## Rattus norvegicus Abhd5 – 1-acylglycerol-3-phosphate O-acyltransferase ABHD5

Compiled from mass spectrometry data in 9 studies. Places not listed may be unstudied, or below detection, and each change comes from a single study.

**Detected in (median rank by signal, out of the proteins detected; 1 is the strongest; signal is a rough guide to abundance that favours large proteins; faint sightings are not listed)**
liver	no. 2400 of 4100 (3 studies, 1500 to 2900)
NR8383 cells	no. 3800 of 6000 (1 study)
frontal cortex	no. 4500 of 6700 (1 study)
bone marrow mesenchymal stromal cells	no. 5000 of 7300 (1 study)

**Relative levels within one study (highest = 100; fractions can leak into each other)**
microvascular fragment spheroids 100, angiotumoroids 76, tumor cell spheroids 49

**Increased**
angiotumoroids of primary rat breast tumor cells co-cultured with adipose-derived microvascular fragments in low-attachment culture vs spheroids of primary rat breast tumor cells grown in low-attachment culture; angiotumoroid (tumor cells plus microvascular fragments) vs tumor cell spheroid: 1.6× (n=4)
liver of adult female Wistar rats; pregnancy (day 18 of gestation) vs non-pregnant: 3.3× (n=7)
primary cells from DMBA-induced mammary tumours of female Wistar rats, expanded in culture; 3D spheroid culture vs 2D monolayer culture: 1.8× (n=5)